# VAMP724 – Vesicle-associated membrane protein 724 in Arabidopsis thaliana [O23429]

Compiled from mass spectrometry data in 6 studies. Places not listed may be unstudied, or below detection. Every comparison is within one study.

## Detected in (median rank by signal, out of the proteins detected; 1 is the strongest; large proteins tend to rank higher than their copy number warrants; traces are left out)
whole plant; #3800 of 10000 (1 study)
shoot; #3300 of 6100 (2 studies)
root; #4300 of 7100 (2 studies, 4000 to 4500)

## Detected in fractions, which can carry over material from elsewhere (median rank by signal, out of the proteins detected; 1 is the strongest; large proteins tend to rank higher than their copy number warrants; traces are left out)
cultured cells, clathrin-coated vesicles; #490 of 3400 (1 study)

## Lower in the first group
Cvi-0 vs Col-0, imbibed seeds, monosomal fraction [seeds of Arabidopsis thaliana accession Cvi-0 vs seeds of Arabidopsis thaliana accession Col-0]: 2.7× (n=3)
Cvi-0 vs Col-0, imbibed seeds, polysomal fraction [seeds of Arabidopsis thaliana accession Cvi-0 vs seeds of Arabidopsis thaliana accession Col-0]: 3.1× (n=3)